**OTU domain-containing protein 3 (OTUD3), Homo sapiens**

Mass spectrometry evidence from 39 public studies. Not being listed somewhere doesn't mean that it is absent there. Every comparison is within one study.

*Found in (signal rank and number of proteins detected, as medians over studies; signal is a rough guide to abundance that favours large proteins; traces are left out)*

• cancer cell lines	#3600 of 7300 (1 study)
• HFFF-TERT fibroblasts (Homo sapiens with Human betaherpesvirus 5)	#4200 of 7800 (1 study)
• Merkel cell carcinoma xenograft tumor (Homo sapiens with Mus musculus)	#5100 of 11000 (1 study)
• GP2d cells	#4400 of 6700 (1 study)
• HEK293T cells	#4700 of 7400 (5 studies, 3100 to 5200)
• HEK293 cells	#5300 of 8200 (5 studies, 2200 to 6000)
• 1321N1 cells	#6000 of 11000 (1 study)
• T-REx-293 cells	#6000 of 8900 (1 study)
• Flp-In T-REx 293 cells	#5800 of 8300 (1 study)
• HCT116 cells	#7200 of 11000 (1 study)

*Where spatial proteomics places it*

• nucleus/chromatin	U2OS cells
• nucleus	HEK293 cells
• ribosome	SGBS adipocytes

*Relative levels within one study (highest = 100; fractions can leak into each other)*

• soft tissue cancer cell lines 100, bone cancer cell lines 96, haematopoietic and lymphoid cancer cell lines 70, prostate cancer cell lines 68, down to thyroid cancer cells 30
• MDA-MB-453 cells 100, HCC1599 cells 58, SUM185PE cells 57, BT-549 cells 55, down to MDA-MB-231 cells 46
• MN-60 cells 100, REH cells 87, HPB-ALL cells 75, Jurkat cells 75, down to COG-LL-356h cells 35

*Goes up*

• CD44 siRNA knockdown vs control, in human BT-20 breast cancer cells: 1.4x (n=3)
• embryoid bodies vs iPSCs, in embryoid bodies differentiated from human hi12 iPSCs vs human hi12 induced pluripotent stem cells: 2.3x (n=3)
• 5 µM FRB44 vs untreated, in patient-derived GNS166 glioma stem cells cultured as adherent neural stem cell cultures: 1.8x (n=4)
• 5 µM FRB56 vs untreated, in patient-derived GNS166 glioma stem cells cultured as adherent neural stem cell cultures: 1.7x (n=4)
• auxin-induced UPF1 depletion (24 h) vs DMSO, in human HCT116 cells with auxin-inducible degron-tagged UPF1: 1.5x (n=4)
• elesclomol with CuCl2 vs vehicle (DMSO), in human HT-1080 fibrosarcoma cells: 1.4x (n=3)
• day 4 of differentiation vs day 0 iPSCs, in human Ff-I01 iPSCs differentiated into hepatocyte-like cells in 2D culture: 2x (n=2)
• day 7 of differentiation vs day 0 iPSCs, in human Ff-I01 iPSCs differentiated into hepatocyte-like cells in 2D culture: 1.6x (n=3)
• differentiation day 1 (24 h) vs proliferating myoblasts (day -1), in immortalized human KM155C25 skeletal muscle satellite cells: 2x (n=3)
• differentiation day 2 (48 h) vs proliferating myoblasts (day -1), in immortalized human KM155C25 skeletal muscle satellite cells: 1.6x (n=3)
• differentiation day 3 (72 h) vs proliferating myoblasts (day -1), in immortalized human KM155C25 skeletal muscle satellite cells: 1.6x (n=3)
• differentiation day 4 (96 h) vs proliferating myoblasts (day -1), in immortalized human KM155C25 skeletal muscle satellite cells: 1.5x (n=3)
• large cell neuroendocrine carcinoma vs adenocarcinoma, in early-stage non-small cell lung cancer tumours: 1.5x (n=10)

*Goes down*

• day 8 vs day 0 of neuronal differentiation, in H9 human embryonic stem cells differentiating into induced neurons by NGN2 induction: 1.7x (n=2)
• day 10 vs day 0 of neuronal differentiation, in H9 human embryonic stem cells differentiating into induced neurons by NGN2 induction: 1.6x (n=2)
• ATP6V1E1 knockdown vs non-targeting control, in lysosomes isolated by Lyso-IP from human K562 CRISPRi cells (total lysosomal extract): 1.7x (n=3)
• 5 uM brequinar (24 h) vs DMSO, in human PaTu-8902 pancreatic cancer cells: 1.3x (n=3)
• 500 nM brequinar (7 days) vs DMSO, in human PaTu-8902 pancreatic cancer cells: 1.5x (n=3)
• 5 uM brequinar (7 days) vs DMSO, in human PaTu-8902 pancreatic cancer cells: 1.4x (n=3)

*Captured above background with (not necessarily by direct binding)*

• wild-type ZFP36L1-APEX2 pull-down vs GFP-APEX2 control, in streptavidin pull-downs of APEX2-labelled proteins from human HEK293T cells expressing APEX2 fusion constructs: 2.5x (n=3)
• TurboID::SQSTM1 pull-down vs TurboID alone, in streptavidin pull-downs of biotinylated proteins from human HEK-293T cells transduced with lentiviral constructs: 2.8x (n=4)

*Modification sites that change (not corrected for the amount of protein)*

• S326 phosphorylation (Q5T2D3): 30 min anti-IgM stimulation vs unstimulated, both with DMSO solvent, in human BL-2 Burkitt lymphoma cells: 1.4x lower (n=2)
• S326 phosphorylation (Q5T2D3): copanlisib (24 h) vs vehicle control (24 h), in human pancreatic ductal adenocarcinoma cells: 1.7x lower (n=3)
• S326 phosphorylation (Q5T2D3): copanlisib plus subasumstat (24 h) vs vehicle control (24 h), in human pancreatic ductal adenocarcinoma cells: 2.1x lower (n=3)
• S372 phosphorylation (Q5T2D3): 30 min anti-IgM stimulation vs unstimulated, both with DMSO solvent, in human BL-2 Burkitt lymphoma cells: 1.6x higher (n=2)
• S43 phosphorylation (Q5T2D3): 10% serum (10 min) vs untreated, in human BT-474 cells: 23x higher (n=4)
• S43 phosphorylation (Q5T2D3): 10% serum (10 min) vs untreated, in human DLD-1 cells: 1.7x higher (n=4)